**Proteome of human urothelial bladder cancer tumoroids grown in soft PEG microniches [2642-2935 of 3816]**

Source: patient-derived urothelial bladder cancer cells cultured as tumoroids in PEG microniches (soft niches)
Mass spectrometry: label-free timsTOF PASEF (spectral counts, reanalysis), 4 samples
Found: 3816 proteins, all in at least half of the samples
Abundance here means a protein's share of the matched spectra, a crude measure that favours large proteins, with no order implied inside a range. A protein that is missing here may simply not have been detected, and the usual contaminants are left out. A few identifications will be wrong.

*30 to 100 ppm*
ATP-binding cassette sub-family C member 4 (ABCC4)
sn-1-specific diacylglycerol lipase ABHD11 (ABHD11)
Abl interactor 1 (ABI1)
Arf-GAP with coiled-coil, ANK repeat and PH domain-containing protein 2 (ACAP2)
Actin, aortic smooth muscle (ACTA2)
Beta-centractin (ACTR1B)
Aminoacylase-1 (ACY1)
Acylphosphatase-1 (ACYP1)
Adhesion G-protein coupled receptor F1 (ADGRF1)
Adipose-secreted signaling protein (ADISSP)
S-adenosylhomocysteine hydrolase-like protein 1 (AHCYL1)
Ferroptosis suppressor protein 1 (AIFM2)
A-kinase anchor protein 8-like (AKAP8L)
Delta-1-pyrroline-5-carboxylate dehydrogenase, mitochondrial (ALDH4A1)
Dolichyl pyrophosphate Man9GlcNAc2 alpha-1,3-glucosyltransferase (ALG6)
Polyunsaturated fatty acid 5-lipoxygenase (ALOX5)
Ankyrin-3 (ANK3)
AP-2 complex subunit sigma (AP2S1)
AP-3 complex subunit sigma-1 (AP3S1)
Rho GTPase-activating protein 5 (ARHGAP5)
ADP-ribosylation factor-like protein 8A (ARL8A)
Armadillo repeat-containing protein 10 (ARMC10)
Arf-GAP with SH3 domain, ANK repeat and PH domain-containing protein 2 (ASAP2)
Argininosuccinate lyase (ASL)
Autophagy-related protein 16-1 (ATG16L1)
ATP synthase F(0) complex subunit e, mitochondrial (ATP5ME)
ATP synthase mitochondrial F1 complex assembly factor 1 (ATPAF1)
Aurora kinase B (AURKB)
BAG family molecular chaperone regulator 2 (BAG2)
BRI3-binding protein (BRI3BP)
Protein BRICK1 (BRK1)
Protein BUD31 homolog (BUD31)
Carbonic anhydrase 12 (CA12)
Caspase-3 (CASP3)
CD2 antigen cytoplasmic tail-binding protein 2 (CD2BP2)
CD99 antigen (CD99)
Phosphatidate cytidylyltransferase 2 (CDS2)
Chromodomain-helicase-DNA-binding protein 2 (CHD2)
Charged multivesicular body protein 1a (CHMP1A)
Charged multivesicular body protein 2a (CHMP2A)
Chromatin accessibility complex protein 1 (CHRAC1)
Chloride channel CLIC-like protein 1 (CLCC1)
Ceroid-lipofuscinosis neuronal protein 6 (CLN6)
CCR4-NOT transcription complex subunit 11 (CNOT11)
Cytochrome c oxidase assembly factor 6 homolog (COA6)
Collagen alpha-1(VII) chain (COL7A1)
COMM domain-containing protein 3 (COMMD3)
Ubiquinone biosynthesis protein COQ9, mitochondrial (COQ9)
Coronin-1A (CORO1A)
Cytochrome c oxidase subunit 7A2, mitochondrial (COX7A2)
Cleavage and polyadenylation specificity factor subunit 4 (CPSF4)
Protein disulfide isomerase CRELD2 (CRELD2)
Beta/gamma crystallin domain-containing protein 1 (CRYBG1)
Cystatin-C (CST3)
CTP synthase 2 (CTPS2)
Lipoamide acyltransferase component of branched-chain alpha-keto acid dehydrogenase complex, mitochondrial (DBT)
mRNA-decapping enzyme 1A (DCP1A)
Deoxycytidylate deaminase (DCTD)
Probable ATP-dependent RNA helicase DDX10 (DDX10)
ATP-dependent RNA helicase DDX39A (DDX39A)
Derlin-1 (DERL1)
Dynein axonemal assembly factor 10 (DNAAF10)
5-hydroxymethyl-dUMP N-hydrolase (DNPH1)
Deoxynucleotidyltransferase terminal-interacting protein 1 (DNTTIP1)
Dystonin (DST)
tRNA-dihydrouridine(20) synthase [NAD(P)+]-like (DUS2)
Dual specificity protein phosphatase 12 (DUSP12)
Endothelin-converting enzyme 1 (ECE1)
Egl nine homolog 1 (EGLN1)
Alpha-endosulfine (ENSA)
Transcription and mRNA export factor ENY2 (ENY2)
DNA excision repair protein ERCC-6-like (ERCC6L)
Endoplasmic reticulum-Golgi intermediate compartment protein 3 (ERGIC3)
Transcription factor ETV6 (ETV6)
Exosome complex component RRP40 (EXOSC3)
Exosome complex component RRP45 (EXOSC9)
Fatty acid-binding protein, adipocyte (FABP4)
F-box only protein 22 (FBXO22)
Mitochondrial fission 1 protein (FIS1)
Peptidyl-prolyl cis-trans isomerase FKBP8 (FKBP8)
Alpha-ketoglutarate-dependent dioxygenase FTO (FTO)
GA-binding protein alpha chain (GABPA)
Gigaxonin (GAN)
H/ACA ribonucleoprotein complex subunit 1 (GAR1)
2-amino-3-ketobutyrate coenzyme A ligase, mitochondrial (GCAT)
Glycine cleavage system H protein, mitochondrial (GCSH)
Vitamin K-dependent gamma-carboxylase (GGCX)
Glomulin (GLMN)
Golgi-associated PDZ and coiled-coil motif-containing protein (GOPC)
Retinoic acid-induced protein 3 (GPRC5A)
Glycogen synthase kinase-3 beta (GSK3B)
General transcription factor 3C polypeptide 2 (GTF3C2)
HBS1-like protein (HBS1L)
E3 ubiquitin-protein ligase HECTD1 (HECTD1)
HLA class I histocompatibility antigen, C alpha chain (HLA-C)
Abasic site processing protein HMCES (HMCES)
High mobility group protein B2 (HMGB2)
15-hydroxyprostaglandin dehydrogenase [NAD(+)] (HPGD)
Huntingtin-interacting protein K (HYPK)
Antiviral innate immune response effector IFIT1 (IFIT1)
Scaffold protein ILK (ILK)
Inosine triphosphate pyrophosphatase (ITPA)
Keratinocyte-associated transmembrane protein 2 (KCT2)
BTB/POZ domain-containing protein KCTD12 (KCTD12)
ER lumen protein-retaining receptor 1 (KDELR1)
Kinesin-like protein KIF3A (KIF3A)
Kinesin light chain 2 (KLC2)
Serine beta-lactamase-like protein LACTB, mitochondrial (LACTB)
Lysosome-associated membrane glycoprotein 2 (LAMP2)
Glutathione S-transferase LANCL1 (LANCL1)
Lipid droplet-associated hydrolase (LDAH)
DNA ligase 1 (LIG1)
Lysophospholipid acyltransferase 5 (LPCAT3)
U6 snRNA-associated Sm-like protein LSm1 (LSM1)
U6 snRNA-associated Sm-like protein LSm2 (LSM2)
Latexin (LXN)
Lymphocyte antigen 6D (LY6D)
Complex III assembly factor LYRM7 (LYRM7)
Protein LZIC (LZIC)
Alpha-mannosidase 2 (MAN2A1)
Mitogen-activated protein kinase kinase kinase kinase 5 (MAP4K5)
MAP kinase-activated protein kinase 3 (MAPKAPK3)
Microtubule-associated protein RP/EB family member 3 (MAPRE3)
Serine/threonine-protein kinase MARK2 (MARK2)
Muscleblind-like protein 1 (MBNL1)
7SK snRNA methylphosphate capping enzyme (MEPCE)
Hepatocyte growth factor receptor (MET)
Major facilitator superfamily domain-containing protein 10 (MFSD10)
Microsomal glutathione S-transferase 2 (MGST2)
Glutathione S-transferase 3, mitochondrial (MGST3)
Molybdenum cofactor sulfurase (MOCOS)
Protein MON2 homolog (MON2)
Motile sperm domain-containing protein 2 (MOSPD2)
Mannose-P-dolichol utilization defect 1 protein (MPDU1)
Large ribosomal subunit protein mL41 (MRPL41)
Large ribosomal subunit protein mL43 (MRPL43)
Large ribosomal subunit protein mL49 (MRPL49)
Large ribosomal subunit protein mL50 (MRPL50)
Small ribosomal subunit protein mS23 (MRPS23)
Small ribosomal subunit protein bS6m (MRPS6)
ATP synthase F(0) complex subunit a (MT-ATP6)
Metaxin-2 (MTX2)
N-alpha-acetyltransferase 30 (NAA30)
Alpha-N-acetylgalactosaminidase (NAGA)
Nuclear cap-binding protein subunit 2 (NCBP2)
NCK-interacting protein with SH3 domain (NCKIPSD)
NADH dehydrogenase [ubiquinone] 1 alpha subcomplex subunit 11 (NDUFA11)
NADH dehydrogenase [ubiquinone] 1 alpha subcomplex subunit 2 (NDUFA2)
NADH dehydrogenase [ubiquinone] 1 alpha subcomplex subunit 5 (NDUFA5)
NADH dehydrogenase [ubiquinone] 1 alpha subcomplex subunit 7 (NDUFA7)
NADH dehydrogenase [ubiquinone] 1 beta subcomplex subunit 7 (NDUFB7)
NADH dehydrogenase [ubiquinone] 1 subunit C2 (NDUFC2)
NADH dehydrogenase [ubiquinone] iron-sulfur protein 4, mitochondrial (NDUFS4)
NADH dehydrogenase [ubiquinone] iron-sulfur protein 6, mitochondrial (NDUFS6)
Adaptin ear-binding coat-associated protein 2 (NECAP2)
Nectin-2 (NECTIN2)
Nectin-4 (NECTIN4)
E3 ubiquitin-protein ligase NEDD4 (NEDD4)
Serine/threonine-protein kinase Nek7 (NEK7)
Neudesin (NENF)
Nuclear factor NF-kappa-B p105 subunit (NFKB1)
NHL repeat-containing protein 2 (NHLRC2)
Protein NipSnap homolog 2 (NIPSNAP2)
Protein NipSnap homolog 3A (NIPSNAP3A)
RNA-binding protein NOB1 (NOB1)
N-terminal Xaa-Pro-Lys N-methyltransferase 1 (NTMT1)
NEDD8 ultimate buster 1 (NUB1)
Oxidized purine nucleoside triphosphate hydrolase (NUDT1)
Origin recognition complex subunit 4 (ORC4)
Oxidation resistance protein 1 (OXR1)
Partitioning defective 3 homolog (PARD3)
Partitioning defective 6 homolog beta (PARD6B)
Poly(A)-specific ribonuclease PARN (PARN)
Pre-B-cell leukemia transcription factor-interacting protein 1 (PBXIP1)
Pterin-4-alpha-carbinolamine dehydratase (PCBD1)
Pyruvate dehydrogenase protein X component, mitochondrial (PDHX)
PDZ and LIM domain protein 4 (PDLIM4)
Protein pelota homolog (PELO)
Glycerol-3-phosphate phosphatase (PGP)
Membrane-associated progesterone receptor component 2 (PGRMC2)
GPI-anchor transamidase (PIGK)
Peptidyl-prolyl cis-trans isomerase NIMA-interacting 1 (PIN1)
Peptidyl-prolyl cis-trans isomerase NIMA-interacting 4 (PIN4)
Pleckstrin homology domain-containing family A member 2 (PLEKHA2)
Plasminogen receptor (KT) (PLGRKT)
Pyridoxal phosphate homeostasis protein (PLPBP)
RNA-binding protein PNO1 (PNO1)
Patatin-like phospholipase domain-containing protein 6 (PNPLA6)
Pogo transposable element with ZNF domain (POGZ)
DNA polymerase delta subunit 2 (POLD2)
DNA-directed RNA polymerase I subunit RPA2 (POLR1B)
Peptidyl-prolyl cis-trans isomerase G (PPIG)
Serine/threonine-protein phosphatase 2A 65 kDa regulatory subunit A beta isoform (PPP2R1B)
Serine/threonine-protein phosphatase 4 regulatory subunit 2 (PPP4R2)
DNA primase small subunit (PRIM1)
Protein arginine N-methyltransferase 3 (PRMT3)
Mitochondrial ribonuclease P catalytic subunit (PRORP)
Protein PRRC1 (PRRC1)
Protein PRRC2A (PRRC2A)
Proteasome subunit beta type-9 (PSMB9)
Prostaglandin E synthase (PTGES)
Protein tyrosine phosphatase type IVA 2 (PTP4A2)
Periodic tryptophan protein 1 homolog (PWP1)
Dihydropteridine reductase (QDPR)
Ras-related protein Rab-2B (RAB2B)
Rab GTPase-activating protein 1 (RABGAP1)
Geranylgeranyl transferase type-2 subunit beta (RABGGTB)
Rab-like protein 3 (RABL3)
Rab-like protein 6 (RABL6)
RAF proto-oncogene serine/threonine-protein kinase (RAF1)
Pre-mRNA-splicing factor RBM22 (RBM22)
Retinol dehydrogenase 14 (RDH14)
Replication factor C subunit 3 (RFC3)
Rhomboid domain-containing protein 2 (RHBDD2)
Rho-related GTP-binding protein RhoG (RHOG)
Mitochondrial Rho GTPase 2 (RHOT2)
E3 ubiquitin-protein ligase RING1 (RING1)
RNA ligase 1 (RLIG1)
E3 ubiquitin-protein ligase RNF113A (RNF113A)
Ribonuclease inhibitor (RNH1)
Replication protein A 14 kDa subunit (RPA3)
Ribosome production factor 1 (RPF1)
Large ribosomal subunit protein eL43 (RPL37A)
Small ribosomal subunit protein eS12 (RPS12)
Active regulator of SIRT1 (RPS19BP1)
Remodeling and spacing factor 1 (RSF1)
RNA 3'-terminal phosphate cyclase (RTCA)
Scavenger receptor class B member 1 (SCARB1)
Secernin-3 (SCRN3)
Syntenin-1 (SDCBP)
Protein transport protein Sec24D (SEC24D)
Selenoprotein F (SELENOF)
Ethanolaminephosphotransferase 1 (SELENOI)
Serpin B8 (SERPINB8)
Splicing factor 3B subunit 4 (SF3B4)
SLAIN motif-containing protein 2 (SLAIN2)
Peroxisomal membrane protein PMP34 (SLC25A17)
Mitochondrial carnitine/acylcarnitine carrier protein (SLC25A20)
SLC35A4 upstream open reading frame protein (SLC35A4)
Solute carrier family 35 member E1 (SLC35E1)
Sodium bicarbonate cotransporter 3 (SLC4A7)
Cystine/glutamate transporter (SLC7A11)
Small acidic protein (SMAP)
Nonsense-mediated mRNA decay factor SMG8 (SMG8)
U4/U6.U5 small nuclear ribonucleoprotein 27 kDa protein (SNRNP27)
U1 small nuclear ribonucleoprotein C (SNRPC)
Sorting nexin-5 (SNX5)
Signal peptidase complex subunit 3 (SPCS3)
SPRY domain-containing protein 4 (SPRYD4)
Splicing regulatory glutamine/lysine-rich protein 1 (SREK1)
Signal transducing adapter molecule 1 (STAM)
Syntaxin-18 (STX18)
Syntaxin-5 (STX5)
Syntaxin-binding protein 1 (STXBP1)
Synaptophysin-like protein 1 (SYPL1)
Synaptotagmin-like protein 1 (SYTL1)
Transgelin (TAGLN)
Phosphatidate cytidylyltransferase, mitochondrial (TAMM41)
Tapasin (TAPBP)
Tubulin-specific chaperone E (TBCE)
TRPM8 channel-associated factor 2 (TCAF2)
Dimethyladenosine transferase 2, mitochondrial (TFB2M)
Trans-Golgi network integral membrane protein 2 (TGOLN2)
Acyl-coenzyme A thioesterase THEM4 (THEM4)
Complex I assembly factor TIMMDC1, mitochondrial (TIMMDC1)
Protein lifeguard 3 (TMBIM1)
Transmembrane emp24 domain-containing protein 1 (TMED1)
Transmembrane emp24 domain-containing protein 3 (TMED3)
Transmembrane protein 126A (TMEM126A)
Transmembrane protein 205 (TMEM205)
TATA element modulatory factor (TMF1)
Trinucleotide repeat-containing gene 6B protein (TNRC6B)
Torsin-1A-interacting protein 2 (TOR1AIP2)
TOX high mobility group box family member 4 (TOX4)
EKC/KEOPS complex subunit TP53RK (TP53RK)
tRNA (guanine(37)-N(1))-methyltransferase (TRMT5)
Tubulin beta-4A chain (TUBB4A)
Gamma-tubulin complex component 3 (TUBGCP3)
Thioredoxin reductase 2, mitochondrial (TXNRD2)
Ubiquitin-like modifier-activating enzyme 5 (UBA5)
Ubiquitin-conjugating enzyme E2 H (UBE2H)
Ubiquitin domain-containing protein UBFD1 (UBFD1)
Ubiquitin-fold modifier 1 (UFM1)
E3 ubiquitin-protein ligase UHRF1 (UHRF1)
Regulator of nonsense transcripts 2 (UPF2)
Unhealthy ribosome biogenesis protein 2 homolog (URB2)
Ubiquitin carboxyl-terminal hydrolase 3 (USP3)
Protein VAC14 homolog (VAC14)
Vesicle transport through interaction with t-SNAREs homolog 1B (VTI1B)
WD repeat-containing protein 46 (WDR46)
WD repeat-containing protein 55 (WDR55)
WD repeat-containing protein 74 (WDR74)
YTH domain-containing family protein 3 (YTHDF3)
Zinc finger protein ZPR1 (ZPR1)